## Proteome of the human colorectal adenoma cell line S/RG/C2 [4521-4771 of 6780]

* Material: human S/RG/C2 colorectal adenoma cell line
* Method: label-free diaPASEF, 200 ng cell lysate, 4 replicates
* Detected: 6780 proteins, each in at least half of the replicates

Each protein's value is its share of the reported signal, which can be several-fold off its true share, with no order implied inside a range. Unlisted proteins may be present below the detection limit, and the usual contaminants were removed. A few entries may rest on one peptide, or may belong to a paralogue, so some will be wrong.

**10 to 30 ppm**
gene	accession	protein
AACS	Q86V21	Acetoacetyl-CoA synthetase
ABCB7	O75027	Iron-sulfur clusters transporter ABCB7, mitochondrial
ABCC4	O15439	ATP-binding cassette sub-family C member 4
ABHD6	Q9BV23	Monoacylglycerol lipase ABHD6
ABLIM2	Q6H8Q1	Actin-binding LIM protein 2
ADH6	P28332	Alcohol dehydrogenase 6
AGO1	Q9UL18	Protein argonaute-1
AKAP9	Q99996	A-kinase anchor protein 9
AMPD3	Q01432	AMP deaminase 3
ANKS1A	Q92625	Ankyrin repeat and SAM domain-containing protein 1A
AP3D1	O14617	AP-3 complex subunit delta-1
ARG1	P05089	Arginase-1
ARG2	P78540	Arginase-2, mitochondrial
ARHGEF10L	Q9HCE6	Rho guanine nucleotide exchange factor 10-like protein
ARHGEF11	O15085	Rho guanine nucleotide exchange factor 11
ARHGEF12	Q9NZN5	Rho guanine nucleotide exchange factor 12
ARIH1	Q9Y4X5	E3 ubiquitin-protein ligase ARIH1
ASH2L	Q9UBL3	Set1/Ash2 histone methyltransferase complex subunit ASH2
ATE1	O95260	Arginyl-tRNA--protein transferase 1
ATP2C2	O75185	Calcium-transporting ATPase type 2C member 2
ATXN10	Q9UBB4	Ataxin-10
BAIAP2	Q9UQB8	BAR/IMD domain-containing adapter protein 2
BIN3	Q9NQY0	Bridging integrator 3
BNIP3	Q12983	BCL2/adenovirus E1B 19 kDa protein-interacting protein 3
C17orf75	Q9HAS0	Protein Njmu-R1
CA13	Q8N1Q1	Carbonic anhydrase 13
CABIN1	Q9Y6J0	Calcineurin-binding protein cabin-1
CALB1	P05937	Calbindin
CAPN15	O75808	Calpain-15
CASC3	O15234	Protein CASC3
CCDC18	Q5T9S5	Coiled-coil domain-containing protein 18
CCDC51	Q96ER9	Mitochondrial potassium channel
CCL15	Q16663	C-C motif chemokine 15
CCZ1B/CCZ1	P86790	Vacuolar fusion protein CCZ1 homolog B
CDC40	O60508	Pre-mRNA-processing factor 17
CDC42BPB	Q9Y5S2	Serine/threonine-protein kinase MRCK beta
CEP41	Q9BYV8	Centrosomal protein of 41 kDa
CFAP36	Q96G28	Cilia- and flagella-associated protein 36
CHAC2	Q8WUX2	Glutathione-specific gamma-glutamylcyclotransferase 2
CIT	O14578	Citron Rho-interacting kinase
CLCN3	P51790	H(+)/Cl(-) exchange transporter 3
CLU	P10909	Clusterin
COMMD2	Q86X83	COMM domain-containing protein 2
COPS7B	Q9H9Q2	COP9 signalosome complex subunit 7b
CREBBP	Q92793	CREB-binding protein
CRTAP	O75718	Cartilage-associated protein
CRYBG3	Q68DQ2	Very large A-kinase anchor protein
CSTF1	Q05048	Cleavage stimulation factor subunit 1
CTSH	P09668	Pro-cathepsin H
CTSL	P07711	Procathepsin L
CUTC	Q9NTM9	Copper homeostasis protein cutC homolog
CXorf38	Q8TB03	Uncharacterized protein CXorf38
DCTD	P32321	Deoxycytidylate deaminase
DDR1	Q08345	Epithelial discoidin domain-containing receptor 1
DDX56	Q9NY93	Probable ATP-dependent RNA helicase DDX56
DGAT1	O75907	Diacylglycerol O-acyltransferase 1
DHX38	Q92620	Pre-mRNA-splicing factor ATP-dependent RNA helicase PRP16
DNAJA4	Q8WW22	DnaJ homolog subfamily A member 4
DNAJB14	Q8TBM8	DnaJ homolog subfamily B member 14
EDEM2	Q9BV94	ER degradation-enhancing alpha-mannosidase-like protein 2
EIF2B1	Q14232	Translation initiation factor eIF2B subunit alpha
EIF2B2	P49770	Translation initiation factor eIF2B subunit beta
EIF2B5	Q13144	Translation initiation factor eIF2B subunit epsilon
EIF4EBP3	O60516	Eukaryotic translation initiation factor 4E-binding protein 3
EIF4ENIF1	Q9NRA8	Eukaryotic translation initiation factor 4E transporter
ELMOD2	Q8IZ81	ELMO domain-containing protein 2
ELP3	Q9H9T3	Elongator complex protein 3
EMC2	Q15006	ER membrane protein complex subunit 2
ERN2	Q76MJ5	Serine/threonine-protein kinase/endoribonuclease IRE2
EXOSC10	Q01780	Exosome complex component 10
FADS2	O95864	Acyl-CoA 6-desaturase
FAM168A	Q92567	Protein FAM168A
FAM185A	Q8N0U4	Protein FAM185A
FAM32A	Q9Y421	Protein FAM32A
FDFT1	P37268	Squalene synthase
FKBP14	Q9NWM8	Peptidyl-prolyl cis-trans isomerase FKBP14
FZD6	O60353	Frizzled-6
FZD7	O75084	Frizzled-7
GCLM	P48507	Glutamate--cysteine ligase regulatory subunit
GDA	Q9Y2T3	Guanine deaminase
GINS4	Q9BRT9	DNA replication complex GINS protein SLD5
GK5	Q6ZS86	Glycerol kinase 5
GLE1	Q53GS7	mRNA export factor GLE1
GNE	Q9Y223	Bifunctional UDP-N-acetylglucosamine 2-epimerase/N-acetylmannosamine kinase
GOLGA8O/GOLGA8N/GOLGA8R	A6NCC3	Golgin subfamily A member 8O
GRHL2	Q6ISB3	Grainyhead-like protein 2 homolog
GRK2	P25098	Beta-adrenergic receptor kinase 1
GTPBP1	O00178	GTP-binding protein 1
HOMER1	Q86YM7	Homer protein homolog 1
IFT46	Q9NQC8	Intraflagellar transport protein 46 homolog
IL4R	P24394	Interleukin-4 receptor subunit alpha
IL6ST	P40189	Interleukin-6 receptor subunit beta
IMPA2	O14732	Inositol monophosphatase 2
ING5	Q8WYH8	Inhibitor of growth protein 5
INTS12	Q96CB8	Integrator complex subunit 12
INTS6	Q9UL03	Integrator complex subunit 6
ITGA5	P08648	Integrin alpha-5
KIF13B	Q9NQT8	Kinesin-like protein KIF13B
KNOP1	Q1ED39	Lysine-rich nucleolar protein 1
LAMB2	P55268	Laminin subunit beta-2
LANCL2	Q9NS86	LanC-like protein 2
LARGE1	O95461	Xylosyl- and glucuronyltransferase LARGE1
LARS2	Q15031	Leucine--tRNA ligase, mitochondrial
LDHD	Q86WU2	Probable D-lactate dehydrogenase, mitochondrial
LRRC40	Q9H9A6	Leucine-rich repeat-containing protein 40
LRRC8D	Q7L1W4	Volume-regulated anion channel subunit LRRC8D
LTV1	Q96GA3	Protein LTV1 homolog
MAIP1	Q8WWC4	m-AAA protease-interacting protein 1, mitochondrial
MAP3K4	Q9Y6R4	Mitogen-activated protein kinase kinase kinase 4
MARCHF5	Q9NX47	E3 ubiquitin-protein ligase MARCHF5
MCL1	Q07820	Induced myeloid leukemia cell differentiation protein Mcl-1
MDP1	Q86V88	Magnesium-dependent phosphatase 1
MED31	Q9Y3C7	Mediator of RNA polymerase II transcription subunit 31
METRNL	Q641Q3	Meteorin-like protein
MICALL1	Q8N3F8	MICAL-like protein 1
MINDY1	Q8N5J2	Ubiquitin carboxyl-terminal hydrolase MINDY-1
MMAA	Q8IVH4	Methylmalonic aciduria type A protein, mitochondrial
MPLKIP	Q8TAP9	M-phase-specific PLK1-interacting protein
MRPS12	O15235	Small ribosomal subunit protein uS12m
MTO1	Q9Y2Z2	5-taurinomethyluridine-[tRNA] synthase subunit MTO1, mitochondrial
MX2	P20592	Interferon-induced GTP-binding protein Mx2
NAA30	Q147X3	N-alpha-acetyltransferase 30
NABP1/NABP2	Q96AH0	SOSS complex subunit B2
NAT10	Q9H0A0	RNA cytidine acetyltransferase
NCOA2	Q15596	Nuclear receptor coactivator 2
NDUFA1	O15239	NADH dehydrogenase [ubiquinone] 1 alpha subcomplex subunit 1
NECAP2	Q9NVZ3	Adaptin ear-binding coat-associated protein 2
NELFCD	Q8IXH7	Negative elongation factor C/D
NF2	P35240	Merlin
NFIL3	Q16649	Nuclear factor interleukin-3-regulated protein
NFKB1	P19838	Nuclear factor NF-kappa-B p105 subunit
NFXL1	Q6ZNB6	NF-X1-type zinc finger protein NFXL1
NKRF	O15226	NF-kappa-B-repressing factor
NMI	Q13287	N-myc-interactor
NOL6	Q9H6R4	Nucleolar protein 6
NOP14	P78316	Nucleolar protein 14
NR2C2AP	Q86WQ0	Nuclear receptor 2C2-associated protein
NSL1	Q96IY1	Kinetochore-associated protein NSL1 homolog
NSUN5	Q96P11	28S rRNA (cytosine-C(5))-methyltransferase
NUDCD3	Q8IVD9	NudC domain-containing protein 3
NUP133	Q8WUM0	Nuclear pore complex protein Nup133
NXF1	Q9UBU9	Nuclear RNA export factor 1
OCC1	Q8TAD7	Overexpressed in colon carcinoma 1 protein
OPLAH	O14841	5-oxoprolinase
ORMDL2/ORMDL1	Q53FV1	ORM1-like protein 2
OTUD5	Q96G74	OTU domain-containing protein 5
OTUD7B	Q6GQQ9	OTU domain-containing protein 7B
OXR1	Q8N573	Oxidation resistance protein 1
PALLD	Q8WX93	Palladin
PAX1	P15863	Paired box protein Pax-1
PCSK5	Q92824	Proprotein convertase subtilisin/kexin type 5
PDE4DIP	Q5VU43	Myomegalin
PDP1	Q9P0J1	[Pyruvate dehydrogenase [acetyl-transferring]]-phosphatase 1, mitochondrial
PIGG	Q5H8A4	GPI ethanolamine phosphate transferase 2, catalytic subunit
PIK3C2B	O00750	Phosphatidylinositol 4-phosphate 3-kinase C2 domain-containing subunit beta
PLCB2	Q00722	1-phosphatidylinositol 4,5-bisphosphate phosphodiesterase beta-2
PNPLA6	Q8IY17	Patatin-like phospholipase domain-containing protein 6
PPP2CB	P62714	Serine/threonine-protein phosphatase 2A catalytic subunit beta isoform
PPP2R5D	Q14738	Serine/threonine-protein phosphatase 2A 56 kDa regulatory subunit delta isoform
PPP6R2	O75170	Serine/threonine-protein phosphatase 6 regulatory subunit 2
PRC1	O43663	Protein regulator of cytokinesis 1
PRKRIP1	Q9H875	PRKR-interacting protein 1
PRPF38B	Q5VTL8	Pre-mRNA-splicing factor 38B
PRPS1	P60891	Ribose-phosphate pyrophosphokinase 1
PTGR3	Q8N4Q0	Prostaglandin reductase 3
PTPN12	Q05209	Tyrosine-protein phosphatase non-receptor type 12
PTPN18	Q99952	Tyrosine-protein phosphatase non-receptor type 18
PUS7	Q96PZ0	Pseudouridylate synthase 7 homolog
PYGO2	Q9BRQ0	Pygopus homolog 2
RABGEF1	Q9UJ41	Rab5 GDP/GTP exchange factor
RASSF7	Q02833	Ras association domain-containing protein 7
RB1	P06400	Retinoblastoma-associated protein
RBBP9	O75884	Serine hydrolase RBBP9
RBM5	P52756	RNA-binding protein 5
RBPMS	Q93062	RNA-binding protein with multiple splicing
RFT1	Q96AA3	Man(5)GlcNAc(2)-PP-dolichol translocation protein RFT1
RIN1	Q13671	Ras and Rab interactor 1
RNF169	Q8NCN4	E3 ubiquitin-protein ligase RNF169
RNF220	Q5VTB9	E3 ubiquitin-protein ligase RNF220
RPAP3	Q9H6T3	RNA polymerase II-associated protein 3
RPTOR	Q8N122	Regulatory-associated protein of mTOR
RSPH6A	Q9H0K4	Radial spoke head protein 6 homolog A
SCNN1B	P51168	Epithelial sodium channel subunit beta
SCRN2	Q96FV2	Secernin-2
SEC23B	Q15437	Protein transport protein Sec23B
SEMA4G	Q9NTN9	Semaphorin-4G
SGPL1	O95470	Sphingosine-1-phosphate lyase 1
SKA2	Q8WVK7	Spindle and kinetochore-associated protein 2
SKIC2	Q15477	Superkiller complex protein 2
SLAIN2	Q9P270	SLAIN motif-containing protein 2
SLC20A1	Q8WUM9	Sodium-dependent phosphate transporter 1
SLC29A1	Q99808	Equilibrative nucleoside transporter 1
SLC35A3	Q9Y2D2	UDP-N-acetylglucosamine transporter
SLC35A5	Q9BS91	UDP-sugar transporter protein SLC35A5
SLC38A1	Q9H2H9	Sodium-coupled neutral amino acid symporter 1
SLC39A5	Q6ZMH5	Zinc transporter ZIP5
SLC44A4	Q53GD3	Choline transporter-like protein 4
SLC6A18	Q96N87	Inactive sodium-dependent neutral amino acid transporter B(0)AT3
SLC6A4	P31645	Sodium-dependent serotonin transporter
SLC6A9	P48067	Sodium- and chloride-dependent glycine transporter 1
SMARCB1	Q12824	SWI/SNF-related matrix-associated actin-dependent regulator of chromatin subfamily B member 1
SMIM29	Q86T20	Small integral membrane protein 29
SNUPN	O95149	Snurportin-1
SOX13	Q9UN79	Transcription factor SOX-13
SPEN	Q96T58	Msx2-interacting protein
SPG11	Q96JI7	Spatacsin
SPTLC2	O15270	Serine palmitoyltransferase 2
STX18	Q9P2W9	Syntaxin-18
SURF2	Q15527	Surfeit locus protein 2
SYNJ2	O15056	Synaptojanin-2
TBC1D24	Q9ULP9	TBC1 domain family member 24
TBC1D4	O60343	TBC1 domain family member 4
TBCD	Q9BTW9	Tubulin-specific chaperone D
TEX2	Q8IWB9	Testis-expressed protein 2
TFCP2	Q12800	Alpha-globin transcription factor CP2
TGIF1	Q15583	Homeobox protein TGIF1
THG1L	Q9NWX6	Probable tRNA(His) guanylyltransferase
TIMM23/TIMM23B	O14925	Mitochondrial import inner membrane translocase subunit Tim23
TMCO3	Q6UWJ1	Transmembrane and coiled-coil domain-containing protein 3
TMED1	Q13445	Transmembrane emp24 domain-containing protein 1
TMEM177	Q53S58	Transmembrane protein 177
TMEM181	Q9P2C4	Transmembrane protein 181
TMEM248	Q9NWD8	Transmembrane protein 248
TOE1	Q96GM8	Target of EGR1 protein 1
TOR1A	O14656	Torsin-1A
TP53BP2	Q13625	Apoptosis-stimulating of p53 protein 2
TRAPPC1	Q9Y5R8	Trafficking protein particle complex subunit 1
TRIO	O75962	Triple functional domain protein
TRMT2A	Q8IZ69	tRNA (uracil-5-)-methyltransferase homolog A
TTC13	Q8NBP0	Tetratricopeptide repeat protein 13
TTC7A	Q9ULT0	Tetratricopeptide repeat protein 7A
TWF2	Q6IBS0	Twinfilin-2
UBE2D1/UBE2D4	P51668	Ubiquitin-conjugating enzyme E2 D1
UBE2S	Q16763	Ubiquitin-conjugating enzyme E2 S
UMAD1	C9J7I0	UBAP1-MVB12-associated (UMA)-domain containing protein 1
USP6NL	Q92738	USP6 N-terminal-like protein
UTP11	Q9Y3A2	Probable U3 small nucleolar RNA-associated protein 11
UXT	Q9UBK9	Protein UXT
VIRMA	Q69YN4	Protein virilizer homolog
VPS11	Q9H270	Vacuolar protein sorting-associated protein 11 homolog
VPS13C	Q709C8	Intermembrane lipid transfer protein VPS13C
VPS72	Q15906	Vacuolar protein sorting-associated protein 72 homolog
WDR43	Q15061	WD repeat-containing protein 43
WNT11	O96014	Protein Wnt-11
ZC3H13	Q5T200	Zinc finger CCCH domain-containing protein 13
ZMAT2	Q96NC0	Zinc finger matrin-type protein 2
ZMYM3	Q14202	Zinc finger MYM-type protein 3
ZNF532	K7EKV7	Zinc finger protein 532
ZNF608	Q9ULD9	Zinc finger protein 608
ZNF629	Q9UEG4	Zinc finger protein 629
ZNF768	Q9H5H4	Zinc finger protein 768